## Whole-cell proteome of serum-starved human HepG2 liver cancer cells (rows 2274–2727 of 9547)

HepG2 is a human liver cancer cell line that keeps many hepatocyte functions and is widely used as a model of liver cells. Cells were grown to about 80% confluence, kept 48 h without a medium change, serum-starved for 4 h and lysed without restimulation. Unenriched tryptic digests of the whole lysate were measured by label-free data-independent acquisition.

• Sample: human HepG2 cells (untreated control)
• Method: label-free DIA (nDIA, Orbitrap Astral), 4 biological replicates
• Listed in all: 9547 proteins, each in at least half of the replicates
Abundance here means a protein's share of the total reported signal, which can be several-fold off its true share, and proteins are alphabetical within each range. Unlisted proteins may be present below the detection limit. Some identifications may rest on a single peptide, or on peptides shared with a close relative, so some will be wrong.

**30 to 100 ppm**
Angio-associated migratory cell protein (AAMP); Alanyl-tRNA editing protein Aarsd1 (AARSD1); Alpha-aminoadipic semialdehyde synthase, mitochondrial (AASS); Acyl-coenzyme A thioesterase 9, mitochondrial (ACOT9); Long-chain-fatty-acid--CoA ligase 5 (ACSL5); Actin-related protein 3B (ACTR3B); Acylphosphatase-1 (ACYP1); Disintegrin and metalloproteinase domain-containing protein 10 (ADAM10); Acireductone dioxygenase (ADI1); Adipose-secreted signaling protein (ADISSP).
ADP-dependent glucokinase (ADPGK); ADP-ribosylhydrolase ARH3 (ADPRS); Glycogen debranching enzyme (AGL); Guanidino acid hydrolase, mitochondrial (AGMAT); Alkyldihydroxyacetonephosphate synthase, peroxisomal (AGPS); Protein ELYS (AHCTF1); Ferroptosis suppressor protein 1 (AIFM2); Delta-aminolevulinic acid dehydratase (ALAD); Aldehyde dehydrogenase family 16 member A1 (ALDH16A1); Retinaldehyde dehydrogenase 3 (ALDH1A3).
N-acetylglucosamine-6-phosphate deacetylase (AMDHD2); AMP deaminase 3 (AMPD3); Ankyrin repeat domain-containing protein 17 (ANKRD17); AP-1 complex subunit sigma-2 (AP1S2); AP-3 complex subunit beta-2 (AP3B2); AP-3 complex subunit sigma-1 (AP3S1); ADP-ribosylation factor GTPase-activating protein 2 (ARFGAP2); Brefeldin A-inhibited guanine nucleotide-exchange protein 1 (ARFGEF1); Brefeldin A-inhibited guanine nucleotide-exchange protein 2 (ARFGEF2); Arginine and glutamate-rich protein 1 (ARGLU1).
Rho guanine nucleotide exchange factor 2 (ARHGEF2); Armadillo repeat-containing protein 1 (ARMC1); Armadillo repeat-containing protein 6 (ARMC6); Armadillo repeat-containing X-linked protein 3 (ARMCX3); cAMP-regulated phosphoprotein 19 (ARPP19); Arylsulfatase B (ARSB); Isoaspartyl peptidase/L-asparaginase (ASRGL1); Ubiquitin-like-conjugating enzyme ATG3 (ATG3); Plasma membrane calcium-transporting ATPase 1 (ATP2B1); Plasma membrane calcium-transporting ATPase 3 (ATP2B3).
V-type proton ATPase subunit S1 (ATP6AP1); Renin receptor (ATP6AP2); V-type proton ATPase 16 kDa proteolipid subunit c (ATP6V0C); Methylglutaconyl-CoA hydratase, mitochondrial (AUH); Beta-1,4-galactosyltransferase 1 (B4GALT1); BPTF-associated chromatin complex component 1 (BACC1); BAR/IMD domain-containing adapter protein 2 (BAIAP2); Protein bicaudal D homolog 1 (BICD1); Biogenesis of lysosome-related organelles complex 1 subunit 2 (BLOC1S2); Protein BRICK1 (BRK1).
Carbonic anhydrase 5A, mitochondrial (CA5A); Calcium/calmodulin-dependent protein kinase type II subunit delta (CAMK2D); Probable cysteine--tRNA ligase, mitochondrial (CARS2); Peripheral plasma membrane protein CASK (CASK); Chromobox protein homolog 1 (CBX1); Coiled-coil domain-containing protein 102A (CCDC102A); Coiled-coil domain-containing protein 124 (CCDC124); Coiled-coil domain-containing protein 134 (CCDC134); Coiled-coil domain-containing protein 6 (CCDC6); Coiled-coil domain-containing protein 86 (CCDC86).
Cell division cycle protein 27 homolog (CDC27); Cyclin-dependent kinase 11B (CDK11B); Cyclin-dependent kinase 12 (CDK12); Cyclin-dependent kinase 2 (CDK2); Cyclin-dependent kinase 9 (CDK9); CDKN2A-interacting protein (CDKN2AIP); Craniofacial development protein 1 (CFDP1); Chromosome alignment-maintaining phosphoprotein 1 (CHAMP1); Chromodomain-helicase-DNA-binding protein 1-like (CHD1L); Charged multivesicular body protein 3 (CHMP3).
Chromatin target of PRMT1 protein (CHTOP); Methylosome subunit pICln (CLNS1A); ATP-dependent Clp protease proteolytic subunit, mitochondrial (CLPP); Putative lipid scramblase CLPTM1 (CLPTM1); Carboxymethylenebutenolidase homolog (CMBL); Protein cornichon homolog 4 (CNIH4); CCR4-NOT transcription complex subunit 2 (CNOT2); CCR4-NOT transcription complex subunit 3 (CNOT3); Cytochrome c oxidase assembly factor 6 homolog (COA6); Conserved oligomeric Golgi complex subunit 7 (COG7).
Coilin (COIL); COP9 signalosome complex subunit 7b (COPS7B); Ubiquinone biosynthesis protein COQ9, mitochondrial (COQ9); Cytochrome c oxidase assembly protein COX20, mitochondrial (COX20); Cytochrome c oxidase subunit 6B1 (COX6B1); Cytochrome c oxidase subunit 7A2-like, mitochondrial (COX7A2L); Complexin-2 (CPLX2); Cleavage and polyadenylation specificity factor subunit 4 (CPSF4); Carnitine O-palmitoyltransferase 1, liver isoform (CPT1A); Carnitine O-acetyltransferase (CRAT).
Casein kinase I isoform alpha (CSNK1A1); Cullin-1 (CUL1); Cullin-4B (CUL4B); Cullin-5 (CUL5); Cytochrome P450 1A1 (CYP1A1); Sterol 26-hydroxylase, mitochondrial (CYP27A1); Lipoamide acyltransferase component of branched-chain alpha-keto acid dehydrogenase complex, mitochondrial (DBT); DDB1- and CUL4-associated factor 13 (DCAF13); Dynactin subunit 3 (DCTN3); Dynactin subunit 4 (DCTN4).
Probable ATP-dependent RNA helicase DDX49 (DDX49); Peroxisomal 2,4-dienoyl-CoA reductase [(3E)-enoyl-CoA-producing] (DECR2); Dehydrogenase/reductase SDR family member 4 (DHRS4); ATP-dependent RNA helicase DHX8 (DHX8); Dimethyladenosine transferase (DIMT1); Disks large homolog 1 (DLG1); Dynein axonemal assembly factor 5 (DNAAF5); Deoxynucleotidyltransferase terminal-interacting protein 2 (DNTTIP2); Dipeptidyl peptidase 9 (DPP9); D-aminoacyl-tRNA deacylase 1 (DTD1).
Selenocysteine-specific elongation factor (EEFSEC); EH domain-binding protein 1 (EHBP1); Peroxisomal bifunctional enzyme (EHHADH); Translation initiation factor eIF2B subunit epsilon (EIF2B5); Endoplasmic reticulum membrane protein complex subunit 7 (EMC7); Protein enabled homolog (ENAH); Ectonucleotide pyrophosphatase/phosphodiesterase family member 1 (ENPP1); Alpha-endosulfine (ENSA); Ephrin type-A receptor 2 (EPHA2); Epidermal growth factor receptor substrate 15 (EPS15).
Epidermal growth factor receptor kinase substrate 8-like protein 3 (EPS8L3); GTPase Era, mitochondrial (ERAL1); ESF1 homolog (ESF1); Exocyst complex component 4 (EXOC4); Exosome complex component 10 (EXOSC10); Exosome complex component RRP4 (EXOSC2); Exosome complex component RRP46 (EXOSC5); Exosome complex component RRP42 (EXOSC7); Exosome complex component RRP43 (EXOSC8); Constitutive coactivator of PPAR-gamma-like protein 1 (FAM120A).
Protein FAM177A1 (FAM177A1); FERM, ARHGEF and pleckstrin domain-containing protein 1 (FARP1); FAST kinase domain-containing protein 5, mitochondrial (FASTKD5); F-box only protein 2 (FBXO2); rRNA-processing protein FCF1 homolog (FCF1); Fibrinogen-like protein 1 (FGL1); Peptidyl-prolyl cis-trans isomerase FKBP5 (FKBP5); Protein FMC1 homolog (FMC1); Formin-like protein 2 (FMNL2); Fibronectin type-III domain-containing protein 3A (FNDC3A).
Fibronectin type III domain-containing protein 3B (FNDC3B); FAD-dependent oxidoreductase domain-containing protein 1 (FOXRED1); Ferritin heavy chain (FTH1); Ferritin light chain (FTL); Alpha-ketoglutarate-dependent dioxygenase FTO (FTO); FUN14 domain-containing protein 2 (FUNDC2); GA-binding protein alpha chain (GABPA); GTPase-activating protein and VPS9 domain-containing protein 1 (GAPVD1); Golgi-specific brefeldin A-resistance guanine nucleotide exchange factor 1 (GBF1); GTP cyclohydrolase 1 feedback regulatory protein (GCHFR).
Gem-associated protein 4 (GEMIN4); Gem-associated protein 5 (GEMIN5); Growth hormone-inducible transmembrane protein (GHITM); Mannose-1-phosphate guanylyltransferase regulatory subunit alpha (GMPPA); Mannose-1-phosphate guanylyltransferase catalytic subunit beta (GMPPB); Guanine nucleotide-binding protein subunit alpha-13 (GNA13); Guanine nucleotide-binding protein G(q) subunit alpha (GNAQ); Bifunctional UDP-N-acetylglucosamine 2-epimerase/N-acetylmannosamine kinase (GNE); Guanine nucleotide-binding protein G(I)/G(S)/G(O) subunit gamma-4 (GNG4); Nucleolar GTP-binding protein 2 (GNL2).
Vesicle transport protein GOT1B (GOLT1B); Golgi-associated PDZ and coiled-coil motif-containing protein (GOPC); Golgi SNAP receptor complex member 2 (GOSR2); GPI-anchor transamidase component GPAA1 (GPAA1); G-rich sequence factor 1 (GRSF1); Gasdermin-D (GSDMD); Maleylacetoacetate isomerase (GSTZ1); Transcription initiation factor IIB (GTF2B); General transcription factor IIF subunit 1 (GTF2F1); General transcription factor II-I repeat domain-containing protein 2B (GTF2IRD2B).
General transcription factor 3C polypeptide 3 (GTF3C3); General transcription factor 3C polypeptide 5 (GTF3C5); Very-long-chain (3R)-3-hydroxyacyl-CoA dehydratase 2 (HACD2); HBS1-like protein (HBS1L); Histone deacetylase 2 (HDAC2); Protein deacetylase HDAC6 (HDAC6); 5'-deoxynucleotidase HDDC2 (HDDC2); E3 ubiquitin-protein ligase HECTD1 (HECTD1); Homogentisate 1,2-dioxygenase (HGD); Heme oxygenase 1 (HMOX1).
3-keto-steroid reductase/17-beta-hydroxysteroid dehydrogenase 7 (HSD17B7); Inactive hydroxysteroid dehydrogenase-like protein 1 (HSDL1); Huntingtin-interacting protein K (HYPK); Iron-sulfur cluster assembly factor IBA57, mitochondrial (IBA57); Scaffold protein ILK (ILK); Inosine-5'-monophosphate dehydrogenase 1 (IMPDH1); Ubiquitin-like protein ISG15 (ISG15); Pre-mRNA-splicing factor ISY1 homolog (ISY1); Integrin alpha-1 (ITGA1); Integrin alpha-V (ITGAV).
Inositol 1,4,5-trisphosphate-gated calcium channel ITPR2 (ITPR2); ER lumen protein-retaining receptor 2 (KDELR2); ER lumen protein-retaining receptor 3 (KDELR3); Kinesin light chain 1 (KLC1); Importin subunit alpha-6 (KPNA5); Serine beta-lactamase-like protein LACTB, mitochondrial (LACTB); Ragulator complex protein LAMTOR3 (LAMTOR3); La-related protein 4 (LARP4); La-related protein 4B (LARP4B); Lysocardiolipin acyltransferase 1 (LCLAT1).
Lipid droplet-associated hydrolase (LDAH); DNA ligase 3 (LIG3); Lipopolysaccharide-induced tumor necrosis factor-alpha factor (LITAF); Leucyl-cystinyl aminopeptidase (LNPEP); Lysophospholipid acyltransferase 5 (LPCAT3); Lipopolysaccharide-responsive and beige-like anchor protein (LRBA); Leucine-rich repeat-containing protein 57 (LRRC57); Leucine-rich repeat flightless-interacting protein 1 (LRRFIP1); Lipolysis-stimulated lipoprotein receptor (LSR); Lysophospholipase-like protein 1 (LYPLAL1).
Cation-dependent mannose-6-phosphate receptor (M6PR); Microtubule-actin cross-linking factor 1, isoforms 1/2/3/4/5 (MACF1); Protein MAK16 homolog (MAK16); Alpha-mannosidase 2C1 (MAN2C1); Methionine--tRNA ligase, mitochondrial (MARS2); Muscleblind-like protein 1 (MBNL1); Methionine aminopeptidase 1 (METAP1); Methionine aminopeptidase 2 (METAP2); Microsomal glutathione S-transferase 2 (MGST2); Migration and invasion enhancer 1 (MIEN1).
Mitochondrial pyruvate carrier 1 (MPC1); Mitochondrial pyruvate carrier 2 (MPC2); U3 small nucleolar ribonucleoprotein protein MPP10 (MPHOSPH10); Mannose-6-phosphate isomerase (MPI); Methylthioribose-1-phosphate isomerase (MRI1); Large ribosomal subunit protein bL21m (MRPL21); Large ribosomal subunit protein bL27m (MRPL27); Large ribosomal subunit protein bL28m (MRPL28); Large ribosomal subunit protein mL43 (MRPL43); Large ribosomal subunit protein mL66 (MRPS18A).
Small ribosomal subunit protein mS40 (MRPS18B); Small ribosomal subunit protein mS33 (MRPS33); Small ribosomal subunit protein mS35 (MRPS35); Metastasis-associated protein MTA2 (MTA2); Metaxin-1 (MTX1); c-Myc-binding protein (MYCBP); Unconventional myosin-XVIIIa (MYO18A); N-alpha-acetyltransferase 25, NatB auxiliary subunit (NAA25); Asparaginyl-tRNA synthetase (NARS2); Condensin complex subunit 1 (NCAPD2).
Condensin complex subunit 2 (NCAPH); SH2/SH3 adapter protein NCK1 (NCK1); Nuclear receptor coactivator 5 (NCOA5); NADH dehydrogenase [ubiquinone] 1 alpha subcomplex subunit 7 (NDUFA7); NADH dehydrogenase [ubiquinone] 1 beta subcomplex subunit 8, mitochondrial (NDUFB8); Nectin-2 (NECTIN2); Negative elongation factor E (NELFE); Ribosome quality control complex subunit NEMF (NEMF); Neudesin (NENF); NFU1 iron-sulfur cluster scaffold homolog, mitochondrial (NFU1).
NHL repeat-containing protein 2 (NHLRC2); NIF3-like protein 1 (NIF3L1); 60S ribosome subunit biogenesis protein NIP7 homolog (NIP7); Protein NipSnap homolog 3A (NIPSNAP3A); Nucleolar protein 10 (NOL10); Nucleolar protein 6 (NOL6); Polynucleotide 5'-hydroxyl-kinase NOL9 (NOL9); Nucleolar protein 16 (NOP16); Ribosome biogenesis protein NOP53 (NOP53); NPC intracellular cholesterol transporter 1 (NPC1).
Ribosyldihydronicotinamide dehydrogenase [quinone] (NQO2); Nurim (NRM); 5'-nucleotidase domain-containing protein 2 (NT5DC2); Cytosolic Fe-S cluster assembly factor NUBP1 (NUBP1); Iron-sulfur cluster transfer protein NUBPL (NUBPL); NudC domain-containing protein 2 (NUDCD2); FMR1-interacting protein NUFIP2 (NUFIP2); Nucleoporin NUP35 (NUP35); Nuclear pore complex protein Nup50 (NUP50); Nucleoporin p54 (NUP54).
Origin recognition complex subunit 4 (ORC4); Oxysterol-binding protein 1 (OSBP); Oxysterol-binding protein-related protein 9 (OSBPL9); Prolyl 4-hydroxylase subunit alpha-2 (P4HA2); Protein kinase C and casein kinase substrate in neurons protein 3 (PACSIN3); Protein PALS2 (PALS2); Mitochondrial import inner membrane translocase subunit TIM16 (PAM16); PCI domain-containing protein 2 (PCID2); Pericentriolar material 1 protein (PCM1); Choline-phosphate cytidylyltransferase B (PCYT1B).
PDZ and LIM domain protein 7 (PDLIM7); Sister chromatid cohesion protein PDS5 homolog A (PDS5A); Sister chromatid cohesion protein PDS5 homolog B (PDS5B); Chronophin (PDXP); Astrocytic phosphoprotein PEA-15 (PEA15); Peroxisomal trans-2-enoyl-CoA reductase (PECR); Paternally-expressed gene 3 protein (PEG3); PHD finger protein 23 (PHF23); PIH1 domain-containing protein 1 (PIH1D1); Pirin (PIR).
Presequence protease, mitochondrial (PITRM1); Serine/threonine-protein kinase N2 (PKN2); Plakophilin-3 (PKP3); 1-phosphatidylinositol 4,5-bisphosphate phosphodiesterase gamma-1 (PLCG1); Pleiotropic regulator 1 (PLRG1); Phosphomevalonate kinase (PMVK); RNA-binding protein PNO1 (PNO1); Calcium-independent phospholipase A2-gamma (PNPLA8); DNA polymerase delta catalytic subunit (POLD1); DNA polymerase epsilon subunit 3 (POLE3).
DNA-directed RNA polymerases I and III subunit RPAC2 (POLR1D); DNA-directed RNA polymerase I subunit RPA34 (POLR1G); DNA-directed RNA polymerase II subunit RPB1 (POLR2A); DNA-directed RNA polymerase, mitochondrial (POLRMT); Phosphopantothenate--cysteine ligase (PPCS); Peptidyl-prolyl cis-trans isomerase E (PPIE); Peptidyl-prolyl cis-trans isomerase-like 3 (PPIL3); Protein phosphatase 1F (PPM1F); Serine/threonine-protein phosphatase 1 regulatory subunit 10 (PPP1R10); Nuclear inhibitor of protein phosphatase 1 (PPP1R8).
Serine/threonine-protein phosphatase 2A 56 kDa regulatory subunit gamma isoform (PPP2R5C); Serine/threonine-protein phosphatase 2A 56 kDa regulatory subunit delta isoform (PPP2R5D); Protein phosphatase 3 catalytic subunit alpha (PPP3CA); Serine/threonine-protein phosphatase 4 regulatory subunit 1 (PPP4R1); Serine/threonine-protein phosphatase 4 regulatory subunit 3A (PPP4R3A); Serine/threonine-protein phosphatase 6 catalytic subunit (PPP6C); Lysosomal Pro-X carboxypeptidase (PRCP); 5'-AMP-activated protein kinase subunit gamma-1 (PRKAG1); 5'-AMP-activated protein kinase subunit gamma-2 (PRKAG2); Mitochondrial ribonuclease P catalytic subunit (PRORP).
Pre-mRNA-splicing factor 38A (PRPF38A); Pre-mRNA-splicing factor 38B (PRPF38B); 26S proteasome non-ATPase regulatory subunit 10 (PSMD10); Polypyrimidine tract-binding protein 2 (PTBP2); Phosphatidylserine synthase 1 (PTDSS1); Pumilio homolog 3 (PUM3); Sulfhydryl oxidase 2 (QSOX2); Queuine tRNA-ribosyltransferase catalytic subunit 1 (QTRT1); Queuine tRNA-ribosyltransferase accessory subunit 2 (QTRT2); Ras-related protein Rab-22A (RAB22A).
Ras-related protein Rab-27B (RAB27B); Rab3 GTPase-activating protein non-catalytic subunit (RAB3GAP2); Ras-related protein Rab-4A (RAB4A); Ras-related protein Rab-8A (RAB8A); Geranylgeranyl transferase type-2 subunit alpha (RABGGTA); Geranylgeranyl transferase type-2 subunit beta (RABGGTB); Guanine nucleotide exchange factor MSS4 (RABIF); Double-strand-break repair protein rad21 homolog (RAD21); RNA-binding protein 15 (RBM15); RNA-binding protein 34 (RBM34).
E3 ubiquitin-protein ligase RBX1 (RBX1); Retinol dehydrogenase 14 (RDH14); Protein RER1 (RER1); All-trans-retinol 13,14-reductase (RETSAT); RNA exonuclease 4 (REXO4); Rho-related GTP-binding protein RhoG (RHOG); Mitochondrial Rho GTPase 1 (RHOT1); Chaperone Ric-8A (RIC8A); Ribosomal oxygenase 2 (RIOX2); Regulator of microtubule dynamics protein 3 (RMDN3).
Required for meiotic nuclear division protein 1 homolog (RMND1); E3 ubiquitin-protein ligase RNF213 (RNF213); mRNA cap guanine-N(7) methyltransferase (RNMT); Ribulose-phosphate 3-epimerase (RPE); Ribosome production factor 1 (RPF1); Ribonuclease P protein subunit p30 (RPP30); Regulation of nuclear pre-mRNA domain-containing protein 1A (RPRD1A); Ribosomal protein S6 kinase beta-1 (RPS6KB1); Ribosomal RNA processing protein 1 homolog A (RRP1); Ribosomal RNA processing protein 1 homolog B (RRP1B).
RNA polymerase-associated protein RTF1 homolog (RTF1); SAP30-binding protein (SAP30BP); U4/U6.U5 tri-snRNP-associated protein 1 (SART1); SR-related and CTD-associated factor 4 (SCAF4); Scavenger receptor class B member 1 (SCARB1); Short coiled-coil protein (SCOC); Retinoid-inducible serine carboxypeptidase (SCPEP1); Syntenin-1 (SDCBP); Stromal cell-derived factor 2-like protein 1 (SDF2L1); Succinate dehydrogenase cytochrome b560 subunit, mitochondrial (SDHC).
Protein transport protein Sec16A (SEC16A); Protein sel-1 homolog 1 (SEL1L); 14-3-3 protein sigma (SFN); Sideroflexin-3 (SFXN3); Sphingosine-1-phosphate lyase 1 (SGPL1); N-sulphoglucosamine sulphohydrolase (SGSH); Adapter SH3BGRL (SH3BGRL); SH3 domain-binding glutamic acid-rich-like protein 2 (SH3BGRL2); Endophilin-A2 (SH3GL1); Endophilin-B1 (SH3GLB1).
Homeobox protein SIX5 (SIX5); Electrogenic aspartate/glutamate antiporter SLC25A12, mitochondrial (SLC25A12); Mitochondrial carnitine/acylcarnitine carrier protein (SLC25A20); Adenosine 3'-phospho 5'-phosphosulfate transporter 1 (SLC35B2); High affinity cationic amino acid transporter 1 (SLC7A1); SAFB-like transcription modulator (SLTM); Ribosome biogenesis protein SLX9 homolog (SLX9); SWI/SNF-related matrix-associated actin-dependent regulator of chromatin subfamily A member 1 (SMARCA1); Spermine synthase (SMS); Synaptosomal-associated protein 23 (SNAP23).
Synaptosomal-associated protein 29 (SNAP29); Vacuolar-sorting protein SNF8 (SNF8); U1 small nuclear ribonucleoprotein C (SNRPC); Sorting nexin-3 (SNX3); Sterol O-acyltransferase 1 (SOAT1); SPATS2-like protein (SPATS2L); SRSF protein kinase 1 (SRPK1); Serine/arginine-rich splicing factor 5 (SRSF5); Cohesin subunit SA-2 (STAG2); Syntaxin-binding protein 3 (STXBP3).
SUN domain-containing protein 2 (SUN2); Transcription elongation factor SPT5 (SUPT5H); Transcription elongation factor SPT6 (SUPT6H); ATP-dependent RNA helicase SUPV3L1, mitochondrial (SUPV3L1); Synapse-associated protein 1 (SYAP1); Symplekin (SYMPK); Antigen peptide transporter 1 (TAP1); Threonine--tRNA ligase, mitochondrial (TARS2); TBC1 domain family member 13 (TBC1D13); Testis-expressed protein 10 (TEX10).
THO complex subunit 1 (THOC1); THO complex subunit 3 (THOC3); Transmembrane 9 superfamily member 1 (TM9SF1); Translation machinery-associated protein 7B (TMA7B); Transmembrane protein 256 (TMEM256); Transmembrane protein 263 (TMEM263); Transmembrane protein 41A (TMEM41A); EKC/KEOPS complex subunit TP53RK (TP53RK); Translocating chain-associated membrane protein 1 (TRAM1); Trafficking protein particle complex subunit 3 (TRAPPC3).
Cdc42-interacting protein 4 (TRIP10); E3 ubiquitin-protein ligase TRIP12 (TRIP12); Pachytene checkpoint protein 2 homolog (TRIP13); tRNA (adenine(58)-N(1))-methyltransferase non-catalytic subunit TRM6 (TRMT6); Short transient receptor potential channel 4 (TRPC4); Pseudouridylate synthase TRUB1 (TRUB1); tRNA-splicing endonuclease subunit Sen34 (TSEN34); Tumor susceptibility gene 101 protein (TSG101); Tetratricopeptide repeat protein 1 (TTC1); Tubulin gamma-1 chain (TUBG1).
UDP-N-acetylhexosamine pyrophosphorylase (UAP1); UBX domain-containing protein 4 (UBXN4); Uridine-cytidine kinase 2 (UCK2); UDP-glucuronosyltransferase 2A3 (UGT2A3); Unhealthy ribosome biogenesis protein 2 homolog (URB2); Ubiquitin carboxyl-terminal hydrolase 9X (USP9X); Probable U3 small nucleolar RNA-associated protein 11 (UTP11); Something about silencing protein 10 (UTP3); U3 small nucleolar RNA-associated protein 6 homolog (UTP6); Vesicle-associated membrane protein 8 (VAMP8).
Vitamin K epoxide reductase complex subunit 1-like protein 1 (VKORC1L1); Vacuolar ATPase assembly integral membrane protein VMA21 (VMA21); Vacuolar protein-sorting-associated protein 25 (VPS25); von Willebrand factor A domain-containing protein 8 (VWA8); Putative WAS protein family homolog 3 (WASH3P/WASH2P); WASH complex subunit 5 (WASHC5); WD repeat-containing protein 26 (WDR26); WD repeat-containing protein 74 (WDR74); ATPase WRNIP1 (WRNIP1); Protein YIPF6 (YIPF6).
YLP motif-containing protein 1 (YLPM1); YTH domain-containing family protein 2 (YTHDF2); Zinc finger CCCH domain-containing protein 14 (ZC3H14); Zinc finger protein 638 (ZNF638).